== Peptidyl-tRNA hydrolase (pth), Escherichia coli ==

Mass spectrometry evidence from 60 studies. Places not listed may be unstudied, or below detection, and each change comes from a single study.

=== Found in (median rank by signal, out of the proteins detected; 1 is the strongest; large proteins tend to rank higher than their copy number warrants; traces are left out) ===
* cultured cells (Escherichia coli with Escherichia virus T7) | rank 600 of 2700 (1 study)
* cultured cells | rank 740 of 1900 (54 studies, middle half 600 to 880)
* cultured cells (Escherichia coli with Escherichia phage hildybeyeler) | rank 970 of 2400 (1 study)
* biofilm | rank 1100 of 2100 (2 studies, 1000 to 1100)
* cultured cells (Escherichia coli with Piromyces finnis) | rank 1100 of 1600 (1 study)

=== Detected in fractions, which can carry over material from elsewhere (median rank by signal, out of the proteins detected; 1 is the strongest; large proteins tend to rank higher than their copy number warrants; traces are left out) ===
* cultured cells, soluble fraction | rank 590 of 2100 (1 study)
* cultured cells, insoluble fraction | rank 650 of 2200 (1 study)

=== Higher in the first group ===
* Escherichia coli K-12 MG1655 cells | L31 deletion vs wild type | 1.8-fold (n=3)
* Escherichia coli K-12 MG1655 cultures | lon E240K suppressor vs rnpA49 parent, both at 40 C | 1.5-fold (n=2)
* Escherichia coli K-12 MG1655 cultures | 5x rnpA49 amplification vs rnpA49 parent, both at 40 C | 1.6-fold (n=2)
* human SNU-C5 colorectal cancer cells | EPEC-1 infection (2 h) vs uninfected | 4.5-fold (n=2)
* human SNU-C5 colorectal cancer cells | EPEC-2 infection (2 h) vs uninfected | 3.4-fold (n=2)
* human SNU-C5 colorectal cancer cells | EPEC-1 TirAA infection (2 h) vs uninfected | 5.2-fold (n=2)

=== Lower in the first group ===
* extraintestinal pathogenic Escherichia coli strain UTI89 grown in LB to mid-log phase | miaA deletion vs wild type | 1.6-fold (n=3)
* engineered formatotrophic Escherichia coli K4 strains carrying the mevalonate pathway plasmid | evolved K4Me2 vs K4e parental strain, during mevalonate production | 2.4-fold (n=4)